**Iron-depleted versus iron-replete growth of a Bordetella pertussis hfq deletion mutant [1-294 of 589]**

A B. pertussis Tohama I mutant lacking the RNA chaperone Hfq was grown in Steiner-Scholte medium with or without added iron. Hfq supports small regulatory RNAs that, in many bacteria, repress iron-using proteins when iron is scarce. This comparison shows how the mutant adjusts to iron starvation.

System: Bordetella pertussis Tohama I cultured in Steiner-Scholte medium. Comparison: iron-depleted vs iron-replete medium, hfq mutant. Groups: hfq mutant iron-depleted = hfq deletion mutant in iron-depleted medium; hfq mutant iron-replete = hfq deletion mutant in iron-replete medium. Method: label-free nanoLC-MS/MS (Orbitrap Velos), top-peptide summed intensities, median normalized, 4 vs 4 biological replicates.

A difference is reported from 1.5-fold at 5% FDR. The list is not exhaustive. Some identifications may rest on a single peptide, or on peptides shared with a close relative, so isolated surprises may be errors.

Of 1091 proteins tested, 300 were higher and 289 lower in “hfq mutant iron-depleted” than in “hfq mutant iron-replete”.

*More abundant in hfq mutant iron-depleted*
dnaE (DNA polymerase III subunit alpha) | 240×, 4/4 agree, q=6e-07
hscB (Co-chaperone protein HscB homolog) | 18×, 4/4 agree, q=2e-06
BP2225 (Phospholipase) | 18×, 4/4 agree, q=2e-06
BP1320 (Pyridoxal phosphate homeostasis protein) | 13×, 4/4 agree, q=9e-07
hisE (Phosphoribosyl-ATP pyrophosphatase) | 13×, 4/4 agree, q=7e-08
lysA (Diaminopimelate decarboxylase) | 12×, 4/4 agree, q=7e-09
dnaG (DNA primase) | 11×, 4/4 agree, q=9e-06
ldcA (Muramoyltetrapeptide carboxypeptidase) | 11×, 4/4 agree, q=9e-06
BP3833 (Cell division protein FtsX) | 9.2×, 4/4 agree, q=0.0002
trpF (N-(5'-phosphoribosyl)anthranilate isomerase) | 7.9×, 4/4 agree, q=0.0001
BP3838 (UbiE/COQ5 methyltransferase family protein) | 7.8×, 4/4 agree, q=1e-08
msrP (Protein-methionine-sulfoxide reductase catalytic subunit MsrP) | 7.6×, 4/4 agree, q=1e-06
BP0356 (GntR-family transcription regulator) | 7.5×, 4/4 agree, q=1e-08
pstS (Phosphate-binding protein PstS) | 7.4×, 4/4 agree, q=0.0002
lolB (Outer-membrane lipoprotein LolB) | 7.2×, 4/4 agree, q=1e-08
fumC (Fumarate hydratase class II) | 7.1×, 4/4 agree, q=7e-09
BP1561 (Exported protein) | 6.8×, 4/4 agree, q=2e-06
BP3117 (Restriction endonuclease) | 6.8×, 4/4 agree, q=3e-06
bopD (Outer protein D) | 6.5×, 4/4 agree, q=3e-06
parC (DNA topoisomerase 4 subunit A) | 6.3×, 4/4 agree, q=4e-08
BP1605 (Iron binding protein) | 6.1×, 4/4 agree, q=1e-06
ftsI (Peptidoglycan D,D-transpeptidase FtsI) | 6×, 4/4 agree, q=7e-06
pyrD (Dihydroorotate dehydrogenase (quinone)) | 5.9×, 4/4 agree, q=1e-07
BP2804 (Iron-sulfur protein) | 5.8×, 4/4 agree, q=0.0001
parE (DNA topoisomerase 4 subunit B) | 5.6×, 4/4 agree, q=1e-08
BP3328 (Aminoglycoside phosphotransferase domain-containing protein) | 5.6×, 4/4 agree, q=1e-08
rpe (Ribulose-phosphate 3-epimerase) | 5.4×, 4/4 agree, q=2e-08
BP0500 (DUF3120 domain-containing protein) | 5.3×, 4/4 agree, q=3e-07
BP2966 (Probable carboxylesterase) | 5.3×, 4/4 agree, q=9e-05
BP3867 (Exported protein) | 5.2×, 4/4 agree, q=0.0001
BP1355 (Probable LacI-family transcriptional regulator) | 5×, 4/4 agree, q=4e-07
BP0924 (Transcriptional regulator) | 4.8×, 4/4 agree, q=2e-06
dnaX (DNA polymerase III subunit gamma/tau) | 4.8×, 4/4 agree, q=8e-08
aroE (Shikimate dehydrogenase (NADP(+))) | 4.7×, 4/4 agree, q=2e-07
BP0723 (Probable ABC transporter, ATP-binding protein) | 4.6×, 4/4 agree, q=0.01
BP3438 (IclR family transcriptional regulator) | 4.5×, 4/4 agree, q=3e-07
BP1738 (UPF0337 protein BP1738) | 4.3×, 4/4 agree, q=4e-06
putA (Bifunctional protein PutA) | 4.3×, 4/4 agree, q=2e-05
BP3403 (UTP--glucose-1-phosphate uridylyltransferase) | 4.3×, 4/4 agree, q=4e-07
BP0727 (Probable transcriptional regulator) | 4.3×, 4/4 agree, q=0.007
BP3529 (PKHD-type hydroxylase BP3529) | 4.3×, 4/4 agree, q=9e-07
lapB (Lipopolysaccharide assembly protein B) | 4.2×, 4/4 agree, q=9e-05
cyoB (Ubiquinol oxidase polypeptide I) | 4.2×, 4/4 agree, q=2e-07
queA (S-adenosylmethionine:tRNA ribosyltransferase-isomerase) | 4.2×, 4/4 agree, q=0.0001
mpl (UDP-N-acetylmuramate--L-alanyl-gamma-D-glutamyl-meso-2,6-diaminoheptandioate ligase) | 4.2×, 4/4 agree, q=7e-07
BP0184 (Exported protein) | 4.1×, 4/4 agree, q=0.0003
serC (Phosphoserine aminotransferase) | 4.1×, 4/4 agree, q=4e-07
BP0641 (Exported protein) | 4×, 4/4 agree, q=2e-06
lldD (L-lactate dehydrogenase) | 4×, 4/4 agree, q=3e-06
nuoF (NADH-quinone oxidoreductase subunit F) | 4×, 4/4 agree, q=2e-07
trpD (Anthranilate phosphoribosyltransferase) | 4×, 4/4 agree, q=2e-05
BP2317 (Ribonuclease G) | 3.9×, 4/4 agree, q=2e-06
BP0529 (Autotransporter) | 3.9×, 4/4 agree, q=2e-06
hscA (Chaperone protein HscA homolog) | 3.7×, 4/4 agree, q=8e-06
folE2 (GTP cyclohydrolase FolE2) | 3.6×, 4/4 agree, q=3e-05
rimP (Ribosome maturation factor RimP) | 3.6×, 4/4 agree, q=6e-07
pgm (Phosphoglucomutase) | 3.6×, 4/4 agree, q=2e-07
dadA (D-amino acid dehydrogenase small subunit) | 3.5×, 4/4 agree, q=4e-07
BP2909 (Protease TldD) | 3.5×, 4/4 agree, q=2e-07
mutL (DNA mismatch repair protein MutL) | 3.5×, 4/4 agree, q=0.0003
guaA (GMP synthase [glutamine-hydrolyzing]) | 3.4×, 4/4 agree, q=7e-06
thiD (hydroxymethylpyrimidine kinase) | 3.4×, 4/4 agree, q=0.002
BP1220 (Phytoene synthase) | 3.4×, 4/4 agree, q=9e-06
BP3092 (Phospholipase D protein) | 3.2×, 4/4 agree, q=0.0003
ychF (Ribosome-binding ATPase YchF) | 3.2×, 4/4 agree, q=7e-07
BP1806 (MGS-like domain-containing protein) | 3.1×, 4/4 agree, q=2e-05
BP2549 (Sugar transport protein) | 3×, 4/4 agree, q=3e-05
BP1004 (Phosphate acetyl/butaryl transferase) | 2.9×, 4/4 agree, q=4e-05
BP3306 (Uncharacterized protein) | 2.9×, 4/4 agree, q=0.02
BP0499 (Tir chaperone protein (CesT)) | 2.9×, 4/4 agree, q=1e-06
BP1297 (Lipoate-protein ligase A) | 2.8×, 4/4 agree, q=2e-05
ahpD (Alkyl hydroperoxide reductase AhpD) | 2.8×, 4/4 agree, q=8e-06
ftsA (Cell division protein FtsA) | 2.8×, 4/4 agree, q=3e-05

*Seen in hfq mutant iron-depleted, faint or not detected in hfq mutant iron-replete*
alcC (Alcaligin biosynthesis protein) | 4/4 replicates
alcA (Alcaligin biosynthesis enzyme) | 4/4 replicates
BP2759 (Beta-ketoadipyl-CoA thiolase) | 4/4 replicates
BP3037 (DM2 domain-containing protein) | 4/4 replicates
alcB (Alcaligin biosynthesis protein) | 4/4 replicates
bhuR (Outer membrane heme receptor) | 4/4 replicates
bfrI (Ferrisiderophore receptor) | 4/4 replicates
brpL (RNA polymerase sigma factor) | 4/4 replicates
BP1152 (Exported protein) | 4/4 replicates
brfB (Ferric siderophore receptor) | 4/4 replicates
rpsR (Small ribosomal subunit protein bS18) | 4/4 replicates
bhuS (Hemin transport protein) | 4/4 replicates
sodA (Superoxide dismutase [Mn]) | 4/4 replicates
BP3058 (SAM-dependent methyltransferase) | 4/4 replicates
coaE (Dephospho-CoA kinase) | 4/4 replicates
BP1477 (LysR family transcriptional regulator) | 4/4 replicates
exbB (Biopolymer transport protein ExbB) | 4/4 replicates
exbD (Biopolymer transport protein ExbD/TolR) | 4/4 replicates
alcE (Iron-sulfur protein) | 4/4 replicates
alcR (Transcriptional regulator) | 4/4 replicates
holB (DNA polymerase III, delta' subunit) | 4/4 replicates
fpr (Ferredoxin--NADP reductase) | 4/4 replicates
hmuV (Hemin import ATP-binding protein HmuV) | 4/4 replicates
bhuT (Hemin binding protein) | 4/4 replicates
rpoZ (DNA-directed RNA polymerase subunit omega) | 4/4 replicates
ampD (1,6-anhydro-N-acetylmuramyl-L-alanine amidase AmpD) | 4/4 replicates
BP1760 (Exported protein) | 4/4 replicates
fauA (Ferric alcaligin siderophore receptor) | 4/4 replicates
ribF (Riboflavin biosynthesis protein) | 4/4 replicates
hisF (Imidazole glycerol phosphate synthase subunit HisF) | 4/4 replicates
mscL (Large-conductance mechanosensitive channel) | 4/4 replicates
rhlE (ATP-dependent RNA helicase RhlE) | 4/4 replicates
minC (Probable septum site-determining protein MinC) | 4/4 replicates
murA (UDP-N-acetylglucosamine 1-carboxyvinyltransferase) | 4/4 replicates
acrB (Efflux pump membrane transporter) | 4/4 replicates
BP3759 (Mce related protein) | 4/4 replicates
gmk (Guanylate kinase) | 4/4 replicates
folD1 (Bifunctional protein FolD 1) | 4/4 replicates
BP0240 (Histidinol-phosphatase) | 4/4 replicates
BP2424 (Integral membrane protein) | 4/4 replicates
BP2865 (Thioesterase domain-containing protein) | 4/4 replicates
BP0708 (Membrane protein) | 4/4 replicates
BP2751 (Membrane protein) | 4/4 replicates
BP2055 (Periplasmic substrate-binding protein) | 4/4 replicates
BP0183 (Exported protein) | 4/4 replicates
BP3075 (DUF484 family protein) | 4/4 replicates
BP2387 (DUF1330 domain-containing protein) | 4/4 replicates
BP0207 (Aldehyde dehydrogenase) | 4/4 replicates
BP1238 (Glutathione-S-transferase) | 4/4 replicates
ptlH (Type IV secretion system protein PtlH) | 4/4 replicates
BP1413 (SPOR domain-containing protein) | 4/4 replicates
BP1319 (GntR-family transcriptional regulator) | 4/4 replicates
BP2147 (Exported protein) | 4/4 replicates
BP0983 (LysR-family transcriptional regulator) | 4/4 replicates
BP2329 (Transferase) | 4/4 replicates
BP1203 (UPF0261 protein BP1203) | 4/4 replicates
BP3465 (Activator of Hsp90 ATPase homologue 1/2-like C-terminal domain-containing protein) | 4/4 replicates
nemA (N-ethylmaleimide reductase) | 4/4 replicates
BP1211 (Exported protein) | 4/4 replicates
BP0725 (Probable ABC transporter, permease protein) | 4/4 replicates
BP2057 (Quaternary amine transport ATP-binding protein) | 4/4 replicates
tonB (Protein TonB) | 4/4 replicates
BP3001 (Esterase) | 4/4 replicates
BP3088 (Exported protein) | 4/4 replicates
BP3253 (Conserved exported protein) | 4/4 replicates
BP2231 (Exported protein) | 4/4 replicates
gabD (Succinate-semialdehyde dehydrogenase [NADP+]) | 4/4 replicates
BP0793 (Lipoprotein) | 4/4 replicates
BP2500 (Thioredoxin) | 4/4 replicates
surE (5'-nucleotidase SurE) | 4/4 replicates
BP2141 (Exported protein) | 4/4 replicates
BP0726 (Probable ABC transporter, periplasmic binding protein) | 4/4 replicates
BP2873 (Exported protein) | 4/4 replicates
ubiG (Ubiquinone biosynthesis O-methyltransferase) | 4/4 replicates

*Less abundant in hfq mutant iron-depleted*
acnB (Aconitate hydratase B) | 25×, 4/4 agree, q=5e-08
BP3238 (Glycosyl transferase) | 19×, 4/4 agree, q=0.0002
pheT (Phenylalanine--tRNA ligase beta subunit) | 19×, 4/4 agree, q=4e-09
thrB (Homoserine kinase) | 16×, 4/4 agree, q=1e-08
BP2889 (C'cytochrome) | 15×, 4/4 agree, q=1e-08
rplX (Large ribosomal subunit protein uL24) | 15×, 4/4 agree, q=2e-07
trpE (Anthranilate synthase component 1) | 13×, 4/4 agree, q=7e-08
cya (Bifunctional hemolysin/adenylate cyclase) | 12×, 4/4 agree, q=6e-07
BP3575 (Exported protein) | 11×, 4/4 agree, q=7e-08
nrdR (Transcriptional repressor NrdR) | 11×, 4/4 agree, q=1e-08
BP0178 (Lipoprotein) | 11×, 4/4 agree, q=4e-07
BP3136 (Sulfatase) | 9.1×, 4/4 agree, q=6e-07
BP3754 (Glutamate synthase [NADPH] small chain) | 8.9×, 4/4 agree, q=4e-06
BP1728 (Glutaredoxin) | 8.6×, 4/4 agree, q=8e-05
leuD2 (3-isopropylmalate dehydratase small subunit 2) | 8.6×, 4/4 agree, q=2e-06
BP0732 (Exported protein) | 8.5×, 4/4 agree, q=2e-06
ctaD (Cytochrome c oxidase subunit 1) | 8.4×, 4/4 agree, q=6e-06
clpA (ATP-dependent clp protease ATP-binding) | 8.1×, 4/4 agree, q=1e-08
BP1532 (Amino acid-binding periplasmic protein) | 7.9×, 4/4 agree, q=4e-08
BP3522 (Membrane protein) | 7.5×, 4/4 agree, q=0.0005
oplaH (5-oxoprolinase) | 7.3×, 4/4 agree, q=7e-08
BP3131 (Oxygenase) | 7.3×, 4/4 agree, q=4e-07
htpX (Protease HtpX homolog) | 6.5×, 4/4 agree, q=5e-07
BP2403 (Electron transfer flavoprotein-ubiquinone oxidoreductase) | 6.4×, 4/4 agree, q=8e-07
katA (Catalase) | 5.9×, 4/4 agree, q=2e-07
metXS (Homoserine O-succinyltransferase) | 5.3×, 4/4 agree, q=4e-07
BP3320 (Cysteine dioxygenase) | 5×, 4/4 agree, q=2e-07
trxC (Thioredoxin 2) | 4.9×, 4/4 agree, q=6e-05
accD (Acetyl-coenzyme A carboxylase carboxyl transferase subunit beta) | 4.8×, 4/4 agree, q=2e-07
leuC (3-isopropylmalate dehydratase large subunit) | 4.8×, 4/4 agree, q=3e-07
BP0121 (Probable extracellular solute-binding protein) | 4.8×, 4/4 agree, q=3e-06
BP1480 (Exported protein) | 4.8×, 4/4 agree, q=1e-06
BP2394 (Glutathione transport system permease protein GsiD) | 4.6×, 4/4 agree, q=2e-06
BP0659 (Probable zinc-binding dehydrogenase) | 4.5×, 4/4 agree, q=7e-07
BP0683 (4,5-dihydroxyphthalate decarboxylase) | 4.1×, 4/4 agree, q=4e-07
BP0824 (Azurin) | 4.1×, 4/4 agree, q=2e-07
rkpK (UDP-glucose 6-dehydrogenase) | 4×, 4/4 agree, q=4e-06
BP3322 (Binding-protein-dependent transport protein) | 3.9×, 4/4 agree, q=8e-05
purK (N5-carboxyaminoimidazole ribonucleotide synthase) | 3.9×, 4/4 agree, q=0.0002
petC (Cytochrome C1) | 3.8×, 4/4 agree, q=4e-07
nspC (Carboxynorspermidine/carboxyspermidine decarboxylase) | 3.6×, 4/4 agree, q=2e-05
BP3440 (Exported protein) | 3.6×, 4/4 agree, q=3e-07
petB (Cytochrome b) | 3.5×, 4/4 agree, q=1e-06
rplM (Large ribosomal subunit protein uL13) | 3.5×, 4/4 agree, q=5e-06
srpH (serine O-acetyltransferase) | 3.4×, 4/4 agree, q=4e-06
grxC (Glutaredoxin) | 3.4×, 4/4 agree, q=2e-05
sdhB (Succinate dehydrogenase iron-sulfur subunit) | 3.4×, 4/4 agree, q=2e-07
hisZ (ATP phosphoribosyltransferase regulatory subunit) | 3.4×, 4/4 agree, q=9e-05
BP3572 (Solute-binding periplasmic protein) | 3.3×, 4/4 agree, q=0.0005
dksA (RNA polymerase-binding transcription factor DksA) | 3.3×, 4/4 agree, q=2e-07
BP0433 (Probable LysR-family transcriptional regulator) | 3.3×, 4/4 agree, q=0.002
dfp (Coenzyme A biosynthesis bifunctional protein CoaBC) | 3.2×, 4/4 agree, q=0.0002
BP3830 (Amino acid ABC transporter permease protein) | 3.2×, 4/4 agree, q=6e-05
BP0937 (Phage-related protein) | 3.1×, 4/4 agree, q=0.0001
BP3425 (Carbonic anhydrase) | 3.1×, 4/4 agree, q=9e-06
BP3528 (Cys/Met metabolism PLP-dependent enzyme) | 3.1×, 4/4 agree, q=1e-06
BP3268 (peptidoglycan lytic exotransglycosylase) | 3.1×, 4/4 agree, q=0.0003
nuoC (NADH-quinone oxidoreductase subunit C) | 3.1×, 4/4 agree, q=7e-07
BP0305 (High-affinity branched-chain amino acid transporter, ATP-binding protein) | 3×, 4/4 agree, q=0.001
thrS (Threonine--tRNA ligase) | 3×, 4/4 agree, q=4e-07
plsX (Phosphate acyltransferase) | 3×, 4/4 agree, q=0.005
BP0558 (Amino acid-binding periplasmic protein) | 3×, 4/4 agree, q=2e-06
metK (S-adenosylmethionine synthase) | 2.9×, 4/4 agree, q=2e-06
BP2948 (Riboflavin biosynthesis protein RibD) | 2.9×, 4/4 agree, q=4e-06
BP2308 (Probable transcriptional regulatory protein BP2308) | 2.9×, 4/4 agree, q=2e-07
queC (7-cyano-7-deazaguanine synthase) | 2.8×, 4/4 agree, q=7e-05
ffh (Signal recognition particle protein) | 2.8×, 4/4 agree, q=2e-07
BP0870 (Exported protein) | 2.8×, 4/4 agree, q=7e-06
BP2446 (Large ribosomal RNA subunit accumulation protein YceD) | 2.8×, 4/4 agree, q=7e-05
BP2271 (Regulatory lipoprotein) | 2.8×, 4/4 agree, q=3e-05
ilvG (Acetolactate synthase large subunit) | 2.8×, 4/4 agree, q=3e-06
nuoD (NADH-quinone oxidoreductase subunit D) | 2.7×, 4/4 agree, q=6e-07
BP3521 (Membrane protein) | 2.7×, 4/4 agree, q=9e-05

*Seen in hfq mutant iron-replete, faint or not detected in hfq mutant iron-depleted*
petA (Ubiquinol-cytochrome c reductase iron-sulfur subunit) | 4/4 replicates
gpsA (Glycerol-3-phosphate dehydrogenase [NAD(P)+]) | 4/4 replicates
grpE (Protein GrpE) | 4/4 replicates
tatA (Sec-independent protein translocase protein TatA) | 4/4 replicates
BP2915 (Exported protein) | 4/4 replicates
BP1727 (Exported protein) | 4/4 replicates
BP1726 (MerR-family transcriptional regulator) | 4/4 replicates
BP0682 (Exported protein) | 4/4 replicates
BP1838 (Exported protein) | 4/4 replicates
BP2810 (Hydrolase) | 4/4 replicates
iscU (Iron-sulfur cluster assembly scaffold protein IscU) | 4/4 replicates
BP1467 (Iron-sulfur cluster carrier protein) | 4/4 replicates
BP2491 (Cytochrome) | 4/4 replicates
BP0718 (Carboxyvinyl-carboxyphosphonate phosphorylmutase) | 4/4 replicates
BP3650 (Cytochrome C) | 4/4 replicates
nuoE (Respiratory-chain NADH dehydrogenase I, 24 kDa subunit) | 4/4 replicates
nuoN (NADH-quinone oxidoreductase subunit N) | 4/4 replicates
coIII (cytochrome-c oxidase) | 4/4 replicates
pssA (CDP-diacylglycerol--serine O-phosphatidyltransferase) | 4/4 replicates
lptE (LPS-assembly lipoprotein LptE) | 4/4 replicates
BP0680 (Glutaredoxin) | 4/4 replicates
rpsN (Small ribosomal subunit protein uS14) | 4/4 replicates
lolA (Outer-membrane lipoprotein carrier protein) | 4/4 replicates
nuoB (NADH-quinone oxidoreductase subunit B) | 4/4 replicates
BP0597 (Membrane protein) | 4/4 replicates
BP2767 (UPF0434 protein BP2767) | 4/4 replicates
BP3499 (Uncharacterized protein) | 4/4 replicates
BP1066 (Barstar (barnase inhibitor) domain-containing protein) | 4/4 replicates
BP2661 (Exported protein) | 4/4 replicates
BP0516 (Lipoprotein) | 4/4 replicates
BP2378 (Transferase) | 4/4 replicates
BP3455 (Taurine dioxygenase) | 4/4 replicates
BP0217 (3-hydroxybutyryl-CoA dehydrogenase) | 4/4 replicates
BP1550 (Nucleoid-associated protein BP1550) | 4/4 replicates
gst (Glutathione S-transferase) | 4/4 replicates
BP2269 (Xanthine/uracil family permease) | 4/4 replicates
tyrA (Prephenate dehydrogenase) | 4/4 replicates
rpiA (Ribose-5-phosphate isomerase A) | 4/4 replicates
BP1059 (DUF3318 domain-containing protein) | 4/4 replicates
BP0064 (DJ-1/PfpI domain-containing protein) | 4/4 replicates
tatC (Sec-independent protein translocase protein TatC) | 4/4 replicates
BP0637 (Zn-ribbon domain-containing OB-fold protein) | 4/4 replicates
BP3454 (Lipoprotein) | 4/4 replicates
BP3582 (Ferredoxin) | 4/4 replicates
BP0122 (Sugar ABC transporter, ATP-binding protein) | 4/4 replicates
BP2344 (Arsenate reductase) | 4/4 replicates
ispH (4-hydroxy-3-methylbut-2-enyl diphosphate reductase) | 4/4 replicates
BP0667 (AsnC-family transcriptional regulator) | 4/4 replicates
BP2090 (ABC-transporter substrate-binding protein) | 4/4 replicates
BP0141 (Probable iron-sulfur binding oxidase) | 4/4 replicates
BP0913 (Exported protein) | 4/4 replicates
mucB (Sigma factor regulatory protein) | 4/4 replicates
rlmJ (Ribosomal RNA large subunit methyltransferase J) | 4/4 replicates
BP1307 (thioredoxin-dependent peroxiredoxin) | 4/4 replicates
dsbC (Probable thiol:disulfide interchange protein DsbC) | 4/4 replicates
moaE (Molybdopterin synthase catalytic subunit) | 4/4 replicates
BP2306 (Sodium:alanine symporter) | 4/4 replicates
BP3574 (Branched-chain amino acid transport permease) | 4/4 replicates
BP1565 (Dodecin domain-containing protein) | 4/4 replicates
BP1127 (Cell division protein ZapE) | 4/4 replicates
BP1079 (CRM domain-containing protein) | 4/4 replicates
BP3302 (Uncharacterized protein) | 4/4 replicates
BP3651 (Membrane protein) | 4/4 replicates
BP2173 (Ferredoxin) | 4/4 replicates
BP2806 (Magnesium transporter MgtE) | 4/4 replicates
BP2326 (Polysaccharide deacetylase) | 4/4 replicates
sspB (Stringent starvation protein B) | 4/4 replicates
BP3750 (S-formylglutathione hydrolase) | 4/4 replicates
lrp (Leucine-responsive regulatory protein) | 4/4 replicates
lpxA (Acyl-[acyl-carrier-protein]--UDP-N-acetylglucosamine O-acyltransferase) | 4/4 replicates
BP3605 (Phytanoyl-CoA dioxygenase) | 4/4 replicates
BP3674 (Periplasmic solute-binding protein) | 4/4 replicates
BP3652 (Cytochrome c asssembly protein) | 4/4 replicates
uppP (Undecaprenyl-diphosphatase) | 4/4 replicates

The alcaligin siderophore biosynthesis enzymes, the heme receptor BhuR and the ferric siderophore receptors were detected only under iron depletion. The manganese superoxide dismutase SodA also appears only under iron depletion. Several iron-dependent proteins fall under iron depletion: aconitase B, catalase and cytochrome c oxidase subunit 1 are lower, and PetA and IscU were not detected. Some others, such as an iron-binding protein and an iron-sulfur protein, rise instead.